Homo sapiens Intersectin-1 (ITSN1) (entries 1 to 283 of 567)

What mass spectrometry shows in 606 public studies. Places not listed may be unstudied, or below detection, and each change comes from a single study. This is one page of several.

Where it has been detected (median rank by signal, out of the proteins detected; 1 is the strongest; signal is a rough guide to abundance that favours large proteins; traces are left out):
* prefrontal cortex — #280 of 8500 (1 study)
* iPSC-derived neural cells — #290 of 8300 (1 study)
* iPSC-derived neuronal cells — #320 of 7600 (1 study)
* embryoid bodies — #310 of 7200 (1 study)
* iPSC-derived astrocytes (Homo sapiens with JC polyomavirus) — #390 of 7600 (1 study)
* iPSC-derived retinal pigment epithelium — #480 of 7600 (1 study)
* foreskin fibroblasts — #520 of 7200 (1 study)
* perirhinal cortex — #550 of 4900 (1 study)
* premotor cortex — #550 of 3700 (1 study)
* white matter — #490 of 2500 (4 studies, 380 to 2100)
* CA1 region of hippocampus — #730 of 5300 (1 study)
* pleura — #760 of 5500 (1 study)
* cortical organoids — #720 of 4900 (3 studies, 400 to 1200)
* A-498 cells — #890 of 7400 (1 study)
* fibroblasts (Homo sapiens with Murine respirovirus) — #920 of 7300 (1 study)
* fibroblasts — #930 of 7300 (3 studies, 730 to 4200)
* synovial membrane — #930 of 7000 (1 study)
* entorhinal cortex — #780 of 4800 (1 study)
* hippocampus — #720 of 4200 (3 studies, 580 to 880)
* testis — #880 of 5700 (1 study)
* ARPE-19 cells — #1100 of 8300 (1 study)
* dorsolateral prefrontal cortex — #620 of 2800 (1 study)
* MRC-5 cells (Homo sapiens with Simian adenovirus Y25 with Severe acute respiratory syndrome coronavirus 2) — #910 of 5900 (1 study)
* gingival fibroblasts (Homo sapiens with Human alphaherpesvirus 1) — #850 of 5200 (1 study)
* lentoid bodies — #1200 of 8700 (1 study)
* SGBS preadipocytes — #640 of 2600 (1 study)
* induced neurons — #1100 of 7600 (3 studies, 1100 to 2500)
* NCI-H929 cells — #1200 of 8500 (1 study)
* trophoblast stem cells — #920 of 4400 (1 study)
* mesangial cells — #1200 of 6800 (1 study)
* bone marrow mesenchymal stem cells — #1200 of 7100 (1 study)
* hippocampal graft (Homo sapiens with Mus musculus) — #1200 of 7600 (1 study)
* midbrain organoids — #940 of 4400 (2 studies, 810 to 1100)
* osteoblasts — #1200 of 7100 (1 study)
* TIG-3 cells — #1200 of 6700 (1 study)
* LM2 cells — #1300 of 7400 (1 study)
* retinal pigment epithelium — #1300 of 7100 (1 study)
* HFFF2 cells — #1300 of 6700 (1 study)
* GSC456 glioblastoma stem cells — #1300 of 7000 (1 study)
* stem cell-derived cerebral organoids — #1200 of 5600 (1 study)
* HFFF-TERT fibroblasts (Homo sapiens with Human betaherpesvirus 5) — #1300 of 7000 (2 studies, 1300 to 1400)
* medulloblastoma tumor — #1500 of 8300 (1 study)
* kidney tubulointerstitium — #1400 of 6800 (1 study)
* iPSC-derived cortical neurons — #1200 of 5500 (2 studies, 300 to 2200)
* NCI-H1568 cells — #1400 of 7200 (1 study)
* liver endothelial cells — #1600 of 8400 (1 study)
* pluripotent stem cell-derived neurons — #1100 of 4100 (1 study)
* pericytes (Homo sapiens with Human immunodeficiency virus 1 with Severe acute respiratory syndrome coronavirus 2) — #1400 of 6500 (1 study)
* pericytes (Homo sapiens with Severe acute respiratory syndrome coronavirus 2) — #1400 of 6500 (1 study)
* iPSC-derived astrocytes — #1500 of 6800 (4 studies, 1300 to 2800)
* iPSC-derived dopaminergic neurons — #1700 of 8800 (1 study)
* osteosarcoma cells — #1500 of 7100 (1 study)
* KCNR cells — #1700 of 8700 (1 study)
* renal proximal tubular epithelial cells — #1600 of 7500 (1 study)
* adipocytes — #1100 of 3700 (2 studies, 970 to 1200)
* pericytes — #1500 of 6500 (1 study)
* fibroblasts (Homo sapiens with Human betaherpesvirus 5) — #1500 of 6900 (1 study)
* aortic smooth muscle cells — #1300 of 5300 (1 study)
* cholangiocytes — #1600 of 7500 (1 study)
* temporal cortex — #1300 of 4800 (2 studies, 1200 to 1400)
* cerebellum — #1100 of 3700 (5 studies, 810 to 1700)
* BT-20 cells — #1700 of 8100 (1 study)
* cardiac organoids — #1400 of 5200 (2 studies, 150 to 2600)
* H226 cells — #1100 of 3100 (1 study)
* frontal cortex — #1200 of 3900 (4 studies, 710 to 1600)
* lung endothelial cells — #1700 of 8500 (1 study)
* soleus muscle — #1300 of 4700 (2 studies, 170 to 2400)
* kidney endothelial cells — #1800 of 8500 (1 study)
* kidney tubular epithelial cells — #1800 of 9200 (1 study)
* aortic endothelial cells — #1800 of 8600 (1 study)
* motor cortex — #1100 of 3000 (1 study)
* SW1990 cells — #1600 of 7000 (1 study)
* brain endothelial cells — #1800 of 8500 (1 study)
* cardiac endothelial cells — #1800 of 8400 (1 study)
* subcutaneous adipose tissue — #1300 of 3900 (3 studies, 670 to 1600)
* fibroblasts (Homo sapiens with human cytomegalovirus) — #1600 of 6600 (1 study)
* BT-549 cells — #1700 of 7000 (3 studies, 1400 to 4000)
* differentiated neurons — #1200 of 3200 (1 study)
* 1BR3-hTERT cells — #1800 of 7400 (1 study)
* renal proximal tubular epithelial cells (Homo sapiens with BK polyomavirus) — #1800 of 7500 (1 study)
* proximal tubular epithelial cells — #1600 of 6400 (1 study)
* cancer cell lines — #1700 of 6900 (2 studies, 1300 to 2200)
* valve interstitial cells — #1800 of 7600 (1 study)
* urothelial cells — #1800 of 7500 (1 study)
* giant cell tumor of bone cells — #1800 of 7000 (1 study)
* blood outgrowth endothelial cells — #1900 of 8300 (1 study)
* urothelial cells (Homo sapiens with BK polyomavirus) — #1900 of 7500 (1 study)
* Mast97 cells — #2000 of 8700 (1 study)
* MAST109 cells — #2000 of 8700 (1 study)
* medulloblastoma — #1900 of 7700 (2 studies, 1400 to 2400)
* right atrium — #1600 of 5200 (2 studies, 1200 to 2000)
* heart left ventricle — #1600 of 5500 (3 studies, 1400 to 3400)
* iPSC-derived cardioids — #1500 of 4600 (1 study)
* VL-17A cells — #1700 of 6100 (1 study)
* mesenchymal stem cells — #1700 of 6300 (1 study)
* brown adipocytes — #1200 of 3100 (1 study)
* MRC-5 cells — #1500 of 4700 (2 studies, 870 to 2200)
* mammary epithelial and breast cancer cell lines — #1500 of 4300 (1 study)
* cancer-associated fibroblasts — #1800 of 6700 (2 studies, 1300 to 2400)
* synovial fibroblasts — #1700 of 6000 (1 study)
* cerebral cortex — #1700 of 5500 (5 studies, 650 to 2100)
* BeWo b30 cells — #1400 of 4000 (1 study)
* HFFF2 cells (Homo sapiens with Human betaherpesvirus 5) — #1900 of 6800 (1 study)
* hepatic stellate cells — #1800 of 6400 (1 study)
* NB1 cells — #2100 of 8300 (2 studies, 850 to 3300)
* JJN-3 cells — #2100 of 8400 (1 study)
* cultured adipocytes — #1800 of 6000 (1 study)
* skeletal muscle — #1300 of 3300 (2 studies, 200 to 2400)
* articular chondrocytes — #2000 of 7200 (1 study)
* blood serum — #840 of 1300 (1 study)
* dentate gyrus — #1600 of 4900 (1 study)
* hESC-derived organoids — #2000 of 7200 (1 study)
* dermal microvascular endothelial cells — #1900 of 6700 (2 studies, 840 to 3000)
* NT2-D1 cells — #1600 of 4800 (1 study)
* LNCaP AI cells — #1900 of 6700 (1 study)
* Merkel cell carcinoma xenograft tumor (Homo sapiens with Mus musculus) — #2400 of 11000 (1 study)
* ovarian clear cell carcinoma cells — #1800 of 6100 (1 study)
* choroid plexus organoids — #1900 of 6300 (1 study)
* metastatic pancreatic ductal adenocarcinoma tumor — #2000 of 7000 (1 study)
* temporal lobe — #1500 of 3800 (1 study)
* liver spheroids — #1900 of 5900 (1 study)
* kidney — #1800 of 5400 (2 studies, 1100 to 2500)
* spleen — #1400 of 3200 (1 study)
* RCC4 cells — #1900 of 6300 (1 study)
* glioblastoma cells — #2000 of 6800 (4 studies, 1100 to 3200)
* Huh7 cells (Homo sapiens with MERS coronavirus) — #2000 of 6900 (1 study)
* visceral adipose tissue — #1200 of 2400 (2 studies, 840 to 1600)
* cartilage chondrocytes — #1400 of 3100 (1 study)
* liver sinusoidal endothelial cells — #2000 of 6800 (1 study)
* BT-474 cells — #1900 of 6100 (3 studies, 1700 to 4100)
* glioblastoma tumor — #1400 of 3100 (1 study)
* tumor — #2000 of 6200 (1 study)
* iPSC-derived neurons — #2100 of 6800 (6 studies, 1500 to 2600)
* neural progenitor cells — #2100 of 6500 (4 studies, 1400 to 3200)
* placenta barrier model — #2200 of 7000 (1 study)
* enteroids — #2100 of 6300 (1 study)
* embryonic stem cells — #2200 of 7200 (5 studies, 790 to 3400)
* olfactory bulb — #1500 of 3000 (2 studies, 1400 to 1500)
* stem cell-derived islets — #1800 of 4700 (1 study)
* kidney cortex — #2100 of 6200 (1 study)
* pancreatic neuroendocrine neoplasm — #2200 of 7000 (1 study)
* iPSC-derived myoblasts — #2000 of 5700 (1 study)
* induced hepatocytes — #2100 of 5900 (1 study)
* Hs 578T cells — #2000 of 5600 (2 studies, 1200 to 2800)
* iPS cells — #2300 of 7100 (2 studies, 2100 to 2500)
* middle temporal gyrus — #1500 of 3200 (1 study)
* NCI-H1975 cells — #2400 of 7900 (1 study)
* HFF-1 cells — #2000 of 5400 (3 studies, 1900 to 2200)
* temporal artery — #1800 of 4200 (1 study)
* brain — #1900 of 4900 (4 studies, 1500 to 3000)
* parietal cortex — #1700 of 3700 (1 study)
* cultured breast cell line — #2300 of 6900 (1 study)
* sensorimotor cortex — #1600 of 3200 (1 study)
* induced pluripotent stem cells — #2500 of 7700 (13 studies, middle half 2000 to 2700)
* granulosa cells — #2100 of 5700 (1 study)
* trophectoderm-like cells — #2600 of 8600 (1 study)
* astrocytes (Homo sapiens with Severe acute respiratory syndrome coronavirus 2) — #2100 of 5600 (1 study)
* MD55A3 cells — #2500 of 7700 (1 study)
* intestinal epithelial cell monolayers — #2100 of 5500 (1 study)
* cerebral organoids — #2300 of 6500 (6 studies, 1300 to 3000)
* HFFF-TERT fibroblasts — #2400 of 6900 (2 studies, 990 to 3700)
* bone marrow reticulocytes — #1200 of 1700 (1 study)
* neuroepithelial stem cells — #1600 of 3200 (1 study)
* LS180 cells — #3000 of 11000 (1 study)
* coronary artery smooth muscle cells — #1700 of 3600 (2 studies, 1700 to 1800)
* bone marrow mesenchymal stromal cells — #2000 of 4800 (2 studies)
* iPSC-derived macrophages — #2500 of 7200 (2 studies, 1600 to 3300)
* left atrium — #2100 of 5300 (1 study)
* D283 Med cells — #2900 of 9600 (1 study)
* Ishikawa cells — #2400 of 6800 (1 study)
* astrocytes (Homo sapiens with Human immunodeficiency virus 1 with Severe acute respiratory syndrome coronavirus 2) — #2200 of 5600 (1 study)
* HEK293 Flp-In cells — #2700 of 8400 (1 study)
* SNU-C5 cells (Homo sapiens with Escherichia coli) — #2800 of 9100 (1 study)
* HFFF-TERT fibroblasts (Homo sapiens with Vaccinia virus) — #2500 of 6900 (2 studies, 1100 to 3900)
* endothelial colony forming cells — #2700 of 8300 (1 study)
* neural stem cells — #2700 of 8400 (2 studies, 2400 to 3000)
* substantia nigra — #2100 of 5000 (2 studies, 1600 to 2700)
* OCI-AML3 cells — #1900 of 4100 (3 studies, 1700 to 3600)
* head and neck squamous cell carcinoma tumor — #2900 of 9200 (1 study)
* thoracic aorta — #2500 of 6800 (1 study)
* A549 cells (Homo sapiens with Simian adenovirus Y25 with Severe acute respiratory syndrome coronavirus 2) — #2400 of 6400 (1 study)
* dermal fibroblasts — #2300 of 5700 (8 studies, middle half 2000 to 2900)
* Caco-2 cells — #2400 of 6000 (4 studies, 1900 to 2900)
* SNU-C5 cells — #2700 of 8000 (1 study)
* Hep3B2.1-7 cells — #2500 of 6600 (1 study)
* pancreatic cancer cells — #2600 of 7000 (2 studies, 2300 to 2900)
* ACH-3P cells — #1600 of 2600 (1 study)
* hepatic progenitor cells — #1800 of 3400 (1 study)
* occipital cortex — #2000 of 3800 (1 study)
* skin fibroblasts — #2000 of 4100 (5 studies, 1700 to 3100)
* iPSC-derived midbrain dopaminergic neurons — #2600 of 6800 (2 studies, 2100 to 3200)
* HUVEC — #2600 of 6500 (5 studies, 1800 to 3100)
* SUM159PT cells — #2600 of 6400 (3 studies, 1500 to 3600)
* SK-MEL-147 cells — #2900 of 8000 (1 study)
* BJ fibroblasts — #1600 of 2500 (1 study)
* KBM-7 cells — #2800 of 7500 (1 study)
* HFF-1 cells (Homo sapiens with Monkeypox virus) — #1800 of 3000 (1 study)
* neurons — #2500 of 5800 (1 study)
* HaCaT cells (Homo sapiens with Human alphaherpesvirus 1) — #2500 of 5800 (1 study)
* VCaP cells — #2600 of 6300 (2 studies, 2200 to 2900)
* KURAMOCHI cells — #2300 of 5100 (1 study)
* HLE-B3 cells — #2200 of 4600 (1 study)
* double-positive cells — #2500 of 5800 (1 study)
* GAMG cells — #2800 of 7400 (1 study)
* astrocytes — #2300 of 4800 (2 studies, 2200 to 2400)
* hTERT RPE-1 cells — #2900 of 7800 (2 studies, 1800 to 4100)
* coronary artery endothelial cells — #2300 of 4800 (2 studies, 1600 to 2900)
* luminal progenitor cells — #2500 of 5800 (1 study)
* esophagus — #1900 of 3400 (1 study)
* A549-hACE2 cells — #2700 of 6700 (1 study)
* hepatocytes — #2200 of 4300 (4 studies, 2100 to 2300)
* A549-hACE2 cells (Homo sapiens with Severe acute respiratory syndrome coronavirus 2) — #2800 of 6700 (1 study)
* HFFF-TERT fibroblasts (Homo sapiens with human cytomegalovirus) — #2600 of 5800 (1 study)
* naive pluripotent stem cells — #2200 of 4300 (1 study)
* macrophages — #2100 of 3900 (1 study)
* A549-ACE2 cells (Homo sapiens with Severe acute respiratory syndrome coronavirus 2) — #2500 of 5500 (2 studies, 2000 to 3100)
* SaOS-2 cells — #2500 of 5400 (2 studies, 2400 to 2500)
* craniopharyngioma — #2500 of 5300 (1 study)
* pancreas — #2700 of 6200 (1 study)
* Flp-In T-REx 293 cells — #3100 of 8300 (1 study)
* KGN cells — #2200 of 4100 (3 studies, 1800 to 2300)
* H9 embryonic stem cells — #2300 of 4600 (1 study)
* Caco-2 cells (Homo sapiens with Severe acute respiratory syndrome coronavirus 2) — #2500 of 5200 (3 studies, 2200 to 3000)
* iPSC-derived cardiac cells — #2800 of 6800 (1 study)
* HAP1 cells — #2900 of 7100 (8 studies, middle half 2300 to 3500)
* BLM cells — #3100 of 7700 (1 study)
* LX-2 cells — #3000 of 7300 (2 studies, 2200 to 3800)
* pluripotent stem cells — #2600 of 5600 (1 study)
* colon — #2700 of 5800 (2 studies, 1700 to 3600)
* Huh7 cells (Homo sapiens with Severe acute respiratory syndrome coronavirus 2) — #2700 of 5900 (2 studies, 1800 to 3600)
* MDA-MB-468 cells — #3300 of 8800 (2 studies, 3100 to 3500)
* dermal lymphatic endothelial cells — #2400 of 4600 (1 study)
* hepatocyte-like cells — #2000 of 3300 (1 study)
* RPE1 cells — #2600 of 5100 (2 studies, 2000 to 3200)
* dental pulp stem cells — #2400 of 4400 (1 study)
* occipital artery — #2300 of 4200 (1 study)
* Huh7 cells — #3100 of 7500 (8 studies, middle half 2700 to 3700)
* mammary xenograft tumor (Homo sapiens with Mus musculus) — #3300 of 8100 (1 study)
* OECM-1 cells — #3000 of 6700 (1 study)
* brain microvascular endothelial cells — #2600 of 4900 (5 studies, 2300 to 3200)
* SNU-423 cells — #3000 of 6600 (1 study)
* NCI-H2030 cells — #2900 of 6200 (1 study)
* AC16 cells (Homo sapiens with Severe acute respiratory syndrome coronavirus 2) — #2400 of 4400 (1 study)
* intestinal organoid monolayers (Homo sapiens with microbial community) — #3000 of 6300 (1 study)
* A2780 cells — #3200 of 7300 (3 studies, 2000 to 4000)
* liver — #2600 of 4900 (11 studies, middle half 2300 to 2900)
* glioma stem cells — #3400 of 8500 (2 studies, 3300 to 3500)
* U937 cells — #2600 of 4900 (3 studies, 1900 to 2800)
* AsPC-1 cells — #3100 of 6700 (1 study)
* HFF-1 cells (Homo sapiens with Human betaherpesvirus 5) — #2700 of 5100 (1 study)
* HCT116 cells — #3200 of 7400 (11 studies, middle half 2700 to 4100)
* LPS141 cells — #3100 of 6600 (1 study)
* adrenal gland — #3100 of 6900 (2 studies, 2800 to 3500)
* K029A cells — #3100 of 6600 (1 study)
* MDA-MB-231 cells — #3000 of 6400 (13 studies, middle half 2900 to 3600)
* mature monocyte-derived dendritic cells (Homo sapiens with human herpesvirus 2) — #2400 of 3800 (1 study)
* HEK293T cells — #3200 of 7100 (21 studies, middle half 2600 to 3500)
* 1321N1 cells — #4000 of 11000 (1 study)
* umbilical vein endothelial cells — #2900 of 5900 (3 studies, 1200 to 4200)
* BT40 cells — #2600 of 4600 (1 study)
* T24 cells — #3400 of 7700 (2 studies, 3000 to 3700)
* A431 cells — #3400 of 7900 (1 study)
* high-grade glioma — #2600 of 4600 (1 study)
* cervical squamous cell carcinoma cells — #3100 of 6300 (1 study)
* monocyte-derived macrophages — #2900 of 5800 (3 studies, 2000 to 3900)
* HT-29 cells — #3500 of 8300 (4 studies, 1800 to 6300)
* A549-ACE2 cells — #2800 of 5100 (3 studies, 1900 to 3500)
* BJ-5ta cells — #3100 of 6400 (1 study)
* lung microvascular endothelial cells — #2600 of 4600 (1 study)
* DKFZ-BT40 cells — #2900 of 5600 (1 study)
* blood platelets — #2500 of 4100 (1 study)
* cardiac fibroblasts — #2500 of 3900 (1 study)
* femoral artery — #2400 of 3600 (1 study)
* lung — #3700 of 8800 (3 studies, 3100 to 3900)
* SH-SY5Y cells — #3400 of 7500 (11 studies, middle half 2400 to 3800)
* skin — #2900 of 5200 (3 studies, 2200 to 3100)
* AML cells — #3100 of 6200 (2 studies, 2700 to 3500)
* DAOY cells — #3300 of 7000 (1 study)
* brain organoids (Homo sapiens with Oropouche virus) — #2900 of 5200 (1 study)
* aortic valve — #2500 of 3800 (1 study)
* MCF10A cells — #3400 of 7400 (3 studies, 3300 to 4100)
* breast tumor — #2800 of 4900 (3 studies, 2300 to 2800)
* HT-1080 cells — #3700 of 8500 (2 studies, 3000 to 4400)